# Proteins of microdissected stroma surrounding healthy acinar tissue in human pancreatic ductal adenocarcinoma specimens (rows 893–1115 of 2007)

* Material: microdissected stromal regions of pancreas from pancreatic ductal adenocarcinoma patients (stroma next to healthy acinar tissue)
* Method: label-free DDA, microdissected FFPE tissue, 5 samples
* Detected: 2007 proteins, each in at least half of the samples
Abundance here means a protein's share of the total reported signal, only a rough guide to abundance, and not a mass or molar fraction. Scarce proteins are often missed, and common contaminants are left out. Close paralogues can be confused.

Rank,Gene,Protein id,Protein name,Abundance (ppm)
893,RAB2A,P61019,Ras-related protein Rab-2A,45
894,FKBP11,Q9NYL4,Peptidyl-prolyl cis-trans isomerase FKBP11,45
895,GAA,P10253,Lysosomal alpha-glucosidase,44
896,SNRPA,P09012,U1 small nuclear ribonucleoprotein A,44
897,ITGA1,P56199,Integrin alpha-1,44
898,EIF4A2,Q14240,Eukaryotic initiation factor 4A-II,44
899,SHMT2,P34897,"Serine hydroxymethyltransferase, mitochondrial",44
900,OLFML1,Q6UWY5,Olfactomedin-like protein 1,44
901,SEC23B,Q15437,Protein transport protein Sec23B,43
902,COPS4,Q9BT78,COP9 signalosome complex subunit 4,43
903,GGT5,P36269,Glutathione hydrolase 5 proenzyme,43
904,FASN,P49327,Fatty acid synthase,43
905,NANS,Q9NR45,N-acetylneuraminate-9-phosphate synthase,43
906,CYGB,Q8WWM9,Cytoglobin,43
907,RPL11,P62913,Large ribosomal subunit protein uL5,42
908,PLPBP,O94903,Pyridoxal phosphate homeostasis protein,42
909,GOLGB1,Q14789,Golgin subfamily B member 1,42
910,AK2,P54819,"Adenylate kinase 2, mitochondrial",42
911,MXRA5,Q9NR99,Matrix-remodeling-associated protein 5,42
912,FARP1,Q9Y4F1,"FERM, ARHGEF and pleckstrin domain-containing protein 1",42
913,OXCT1,P55809,"Succinyl-CoA:3-ketoacid coenzyme A transferase 1, mitochondrial",42
914,GMPR2,Q9P2T1,GMP reductase 2,42
915,TPD52,P55327,Tumor protein D52,42
916,SEC61B,P60468,Protein transport protein Sec61 subunit beta,42
917,NCLN,Q969V3,BOS complex subunit NCLN,41
918,DDOST,P39656,Dolichyl-diphosphooligosaccharide--protein glycosyltransferase 48 kDa subunit,41
919,PRRC1,Q96M27,Protein PRRC1,41
920,EPB41L2,O43491,Band 4.1-like protein 2,41
921,NME1,P15531,Nucleoside diphosphate kinase A,41
922,FAP,Q12884,Prolyl endopeptidase FAP,41
923,PSMC2,P35998,26S proteasome regulatory subunit 7,40
924,MECP2,P51608,Methyl-CpG-binding protein 2,40
925,CCDC124,Q96CT7,Coiled-coil domain-containing protein 124,40
926,EIF3L,Q9Y262,Eukaryotic translation initiation factor 3 subunit L,40
927,REEP5,Q00765,Receptor expression-enhancing protein 5,40
928,PIGR,P01833,Polymeric immunoglobulin receptor,40
929,UCHL1,P09936,Ubiquitin carboxyl-terminal hydrolase isozyme L1,40
930,ACAT1,P24752,"Acetyl-CoA acetyltransferase, mitochondrial",40
931,OS9,Q13438,Protein OS-9,40
932,QARS1,P47897,Glutamine--tRNA ligase,40
933,ARPC5,O15511,Actin-related protein 2/3 complex subunit 5,40
934,FAM3C,Q92520,Protein FAM3C,40
935,MXRA7,P84157,Matrix-remodeling-associated protein 7,39
936,CPT1A,P50416,"Carnitine O-palmitoyltransferase 1, liver isoform",39
937,PDLIM3,Q53GG5,PDZ and LIM domain protein 3,39
938,AP3D1,O14617,AP-3 complex subunit delta-1,39
939,XRCC5,P13010,X-ray repair cross-complementing protein 5,39
940,CHMP4B,Q9H444,Charged multivesicular body protein 4b,39
941,ATP6V1E1,P36543,V-type proton ATPase subunit E 1,39
942,SF3B2,Q13435,Splicing factor 3B subunit 2,39
943,DHRS2,Q13268,"Dehydrogenase/reductase SDR family member 2, mitochondrial",39
944,SLC3A2,P08195,Amino acid transporter heavy chain SLC3A2,39
945,TES,Q9UGI8,Testin,39
946,NDUFS2,O75306,"NADH dehydrogenase [ubiquinone] iron-sulfur protein 2, mitochondrial",39
947,APOL2,Q9BQE5,Apolipoprotein L2,39
948,TFG,Q92734,Protein TFG,39
949,A1BG,P04217,Alpha-1B-glycoprotein,39
950,PSMB8,P28062,Proteasome subunit beta type-8,39
951,FKBP9,O95302,Peptidyl-prolyl cis-trans isomerase FKBP9,38
952,PARVA,Q9NVD7,Alpha-parvin,38
953,PTPN6,P29350,Tyrosine-protein phosphatase non-receptor type 6,38
954,DCTN2,Q13561,Dynactin subunit 2,38
955,RAC1,P63000,Ras-related C3 botulinum toxin substrate 1,38
956,C5,P01031,Complement C5,38
957,ALDH6A1,Q02252,"Methylmalonate-semialdehyde/malonate-semialdehyde dehydrogenase [acylating], mitochondrial",38
958,CMPK1,P30085,UMP-CMP kinase,38
959,STX12,Q86Y82,Syntaxin-12,38
960,CARS1,P49589,"Cysteine--tRNA ligase, cytoplasmic",38
961,CPVL,Q9H3G5,Probable serine carboxypeptidase CPVL,38
962,RPL21,P46778,Large ribosomal subunit protein eL21,38
963,MLEC,Q14165,Malectin,38
964,UPF1,Q92900,Regulator of nonsense transcripts 1,38
965,DCXR,Q7Z4W1,L-xylulose reductase,37
966,POR,P16435,NADPH--cytochrome P450 reductase,37
967,SRP14,P37108,Signal recognition particle 14 kDa protein,37
968,THBS2,P35442,Thrombospondin-2,37
969,BLVRA,P53004,Biliverdin reductase A,37
970,RTCB,Q9Y3I0,RNA-splicing ligase RtcB homolog,37
971,FKBP4,Q02790,Peptidyl-prolyl cis-trans isomerase FKBP4,37
972,FKBP3,Q00688,Peptidyl-prolyl cis-trans isomerase FKBP3,37
973,RAB1A,P62820,Ras-related protein Rab-1A,37
974,SEC24B,O95487,Protein transport protein Sec24B,37
975,EXOC4,Q96A65,Exocyst complex component 4,37
976,C8A,P07357,Complement component C8 alpha chain,37
977,LRPAP1,P30533,Alpha-2-macroglobulin receptor-associated protein,37
978,BST2,Q10589,Bone marrow stromal antigen 2,37
979,BZW1,Q7L1Q6,eIF5-mimic protein 2,37
980,CES1,P23141,Liver carboxylesterase 1,37
981,LEMD2,Q8NC56,LEM domain-containing protein 2,36
982,EIF3H,O15372,Eukaryotic translation initiation factor 3 subunit H,36
983,SFRP2,Q96HF1,Secreted frizzled-related protein 2,36
984,NUDT5,Q9UKK9,ADP-sugar pyrophosphatase,36
985,MGAT2,Q10469,"Alpha-1,6-mannosyl-glycoprotein 2-beta-N-acetylglucosaminyltransferase",36
986,RTN3,O95197,Reticulon-3,36
987,C11orf54,Q9H0W9,Ester hydrolase C11orf54,36
988,C4BPA,P04003,C4b-binding protein alpha chain,36
989,SULF1,Q8IWU6,Extracellular sulfatase Sulf-1,36
990,MCCC2,Q9HCC0,"Methylcrotonoyl-CoA carboxylase beta chain, mitochondrial",36
991,LTBP1,Q14766,Latent-transforming growth factor beta-binding protein 1,36
992,DNAJB1,P25685,DnaJ homolog subfamily B member 1,36
993,MTCH2,Q9Y6C9,Mitochondrial carrier homolog 2,36
994,TSN,Q15631,Translin,35
995,COL15A1,P39059,Collagen alpha-1(XV) chain,35
996,ELOB,Q15370,Elongin-B,35
997,EIF4B,P23588,Eukaryotic translation initiation factor 4B,35
998,GGT1,P19440,Glutathione hydrolase 1 proenzyme,35
999,ERGIC1,Q969X5,Endoplasmic reticulum-Golgi intermediate compartment protein 1,35
1000,HLA-DRA,P01903,"HLA class II histocompatibility antigen, DR alpha chain",35
1001,BSG,P35613,Basigin,34
1002,DSG2,Q14126,Desmoglein-2,34
1003,ADH5,P11766,Alcohol dehydrogenase class-3,34
1004,ESYT2,A0FGR8,Extended synaptotagmin-2,34
1005,HSD17B4,P51659,Peroxisomal multifunctional enzyme type 2,34
1006,HIBCH,Q6NVY1,"3-hydroxyisobutyryl-CoA hydrolase, mitochondrial",34
1007,EIF3I,Q13347,Eukaryotic translation initiation factor 3 subunit I,34
1008,MT-ND4,P03905,NADH-ubiquinone oxidoreductase chain 4,34
1009,DBN1,Q16643,Drebrin,34
1010,SFXN3,Q9BWM7,Sideroflexin-3,34
1011,SARNP,P82979,SAP domain-containing ribonucleoprotein,34
1012,TOMM40,O96008,Mitochondrial import receptor subunit TOM40 homolog,34
1013,PTMA,P06454,Prothymosin alpha,34
1014,SACM1L,Q9NTJ5,Phosphatidylinositol-3-phosphatase SAC1,34
1015,ORM1,P02763,Alpha-1-acid glycoprotein 1,34
1016,ERAP1,Q9NZ08,Endoplasmic reticulum aminopeptidase 1,33
1017,PPP1R18,Q6NYC8,Phostensin,33
1018,FUBP1,Q96AE4,Far upstream element-binding protein 1,33
1019,EIF3G,O75821,Eukaryotic translation initiation factor 3 subunit G,33
1020,FNDC1,Q4ZHG4,Fibronectin type III domain-containing protein 1,33
1021,MTPN,P58546,Myotrophin,33
1022,SNX1,Q13596,Sorting nexin-1,33
1023,CHID1,Q9BWS9,Chitinase domain-containing protein 1,33
1024,PPP1R7,Q15435,Protein phosphatase 1 regulatory subunit 7,33
1025,GLO1,Q04760,Lactoylglutathione lyase,33
1026,GPX1,P07203,Glutathione peroxidase 1,33
1027,GPD2,P43304,"Glycerol-3-phosphate dehydrogenase, mitochondrial",33
1028,DSTN,P60981,Destrin,33
1029,SKIC3,Q6PGP7,Superkiller complex protein 3,32
1030,NOMO1,Q15155,BOS complex subunit NOMO1,32
1031,GNS,P15586,N-acetylglucosamine-6-sulfatase,32
1032,RPL3L,Q92901,Ribosomal protein uL3-like,32
1033,HMGB2,P26583,High mobility group protein B2,32
1034,EIF3K,Q9UBQ5,Eukaryotic translation initiation factor 3 subunit K,32
1035,USP9X,Q93008,Ubiquitin carboxyl-terminal hydrolase 9X,32
1036,SCRN1,Q12765,Secernin-1,32
1037,GBP1,P32455,Guanylate-binding protein 1,32
1038,FXR1,P51114,RNA-binding protein FXR1,32
1039,PSAT1,Q9Y617,Phosphoserine aminotransferase,32
1040,GSR,P00390,"Glutathione reductase, mitochondrial",32
1041,EIF3B,P55884,Eukaryotic translation initiation factor 3 subunit B,32
1042,CD63,P08962,CD63 antigen,32
1043,GDI1,P31150,Rab GDP dissociation inhibitor alpha,32
1044,GALK1,P51570,Galactokinase,32
1045,SEC24C,P53992,Protein transport protein Sec24C,32
1046,FLII,Q13045,Protein flightless-1 homolog,32
1047,UQCRB,P14927,Cytochrome b-c1 complex subunit 7,32
1048,SFN,P31947,14-3-3 protein sigma,31
1049,PPP3CA,Q08209,Protein phosphatase 3 catalytic subunit alpha,31
1050,IDE,P14735,Insulin-degrading enzyme,31
1051,RCC1,P18754,Regulator of chromosome condensation,31
1052,OCIAD2,Q56VL3,OCIA domain-containing protein 2,31
1053,BCKDHA,P12694,"2-oxoisovalerate dehydrogenase subunit alpha, mitochondrial",31
1054,LPCAT2,Q7L5N7,Lysophosphatidylcholine acyltransferase 2,31
1055,C1R,P00736,Complement C1r subcomponent,31
1056,MMUT,P22033,"Methylmalonyl-CoA mutase, mitochondrial",31
1057,NES,P48681,Nestin,31
1058,SPCS3,P61009,Signal peptidase complex subunit 3,31
1059,LARS1,Q9P2J5,"Leucine--tRNA ligase, cytoplasmic",31
1060,SDHA,P31040,"Succinate dehydrogenase [ubiquinone] flavoprotein subunit, mitochondrial",31
1061,SPON1,Q9HCB6,Spondin-1,31
1062,CCDC47,Q96A33,PAT complex subunit CCDC47,31
1063,RPL24,P83731,Large ribosomal subunit protein eL24,31
1064,NARS1,O43776,"Asparagine--tRNA ligase, cytoplasmic",31
1065,TPD52L2,O43399,Tumor protein D54,31
1066,TLN2,Q9Y4G6,Talin-2,31
1067,LRRC59,Q96AG4,Leucine-rich repeat-containing protein 59,30
1068,NDUFB4,O95168,NADH dehydrogenase [ubiquinone] 1 beta subcomplex subunit 4,30
1069,CELA3B,P08861,Chymotrypsin-like elastase family member 3B,30
1070,VPS45,Q9NRW7,Vacuolar protein sorting-associated protein 45,30
1071,HK1,P19367,Hexokinase-1,30
1072,PGRMC1,O00264,Membrane-associated progesterone receptor component 1,30
1073,SNX3,O60493,Sorting nexin-3,30
1074,SLC2A1,P11166,"Solute carrier family 2, facilitated glucose transporter member 1",30
1075,GLOD4,Q9HC38,Glyoxalase domain-containing protein 4,30
1076,TARDBP,Q13148,TAR DNA-binding protein 43,30
1077,AKR1C3,P42330,Aldo-keto reductase family 1 member C3,30
1078,PITPNB,P48739,Phosphatidylinositol transfer protein beta isoform,30
1079,PGAM5,Q96HS1,"Serine/threonine-protein phosphatase PGAM5, mitochondrial",29
1080,CASP3,P42574,Caspase-3,29
1081,SMARCE1,Q969G3,SWI/SNF-related matrix-associated actin-dependent regulator of chromatin subfamily E member 1,29
1082,TUBA4A,P68366,Tubulin alpha-4A chain,29
1083,SRSF6,Q13247,Serine/arginine-rich splicing factor 6,29
1084,PDCD4,Q53EL6,Programmed cell death protein 4,29
1085,CTSA,P10619,Lysosomal protective protein,29
1086,PNLIPRP2,P54317,Pancreatic lipase-related protein 2,29
1087,MYADM,Q96S97,Myeloid-associated differentiation marker,29
1088,NACA,E9PAV3,"Nascent polypeptide-associated complex subunit alpha, muscle-specific form",29
1089,MACROH2A2,Q9P0M6,Core histone macro-H2A.2,29
1090,ARL8B,Q9NVJ2,ADP-ribosylation factor-like protein 8B,29
1091,RPL36,Q9Y3U8,Large ribosomal subunit protein eL36,29
1092,OTUB1,Q96FW1,Ubiquitin thioesterase OTUB1,29
1093,PDHB,P11177,"Pyruvate dehydrogenase E1 component subunit beta, mitochondrial",29
1094,NCKAP1,Q9Y2A7,Nck-associated protein 1,29
1095,POSTN,Q15063,Periostin,28
1096,SRPRA,P08240,Signal recognition particle receptor subunit alpha,28
1097,SNX12,Q9UMY4,Sorting nexin-12,28
1098,RPL36A,P83881,Large ribosomal subunit protein eL42,28
1099,TUBB2A,Q13885,Tubulin beta-2A chain,28
1100,ERP29,P30040,Endoplasmic reticulum resident protein 29,28
1101,DBT,P11182,"Lipoamide acyltransferase component of branched-chain alpha-keto acid dehydrogenase complex, mitochondrial",28
1102,RPS17,P08708,Small ribosomal subunit protein eS17,28
1103,MISP,Q8IVT2,Mitotic interactor and substrate of PLK1,28
1104,IVD,P26440,"Isovaleryl-CoA dehydrogenase, mitochondrial",28
1105,MOGS,Q13724,Mannosyl-oligosaccharide glucosidase,28
1106,GNAS,Q5JWF2,Guanine nucleotide-binding protein G(s) subunit alpha isoforms XLas,28
1107,ILF2,Q12905,Interleukin enhancer-binding factor 2,28
1108,RSL1D1,O76021,Ribosomal L1 domain-containing protein 1,28
1109,C2,P06681,Complement C2,28
1110,SVIL,O95425,Supervillin,28
1111,PPA1,Q15181,Inorganic pyrophosphatase,28
1112,H6PD,O95479,GDH/6PGL endoplasmic bifunctional protein,27
1113,PDCD5,O14737,Programmed cell death protein 5,27
1114,RBM8A,Q9Y5S9,RNA-binding protein 8A,27
1115,GLUL,P15104,Glutamine synthetase,27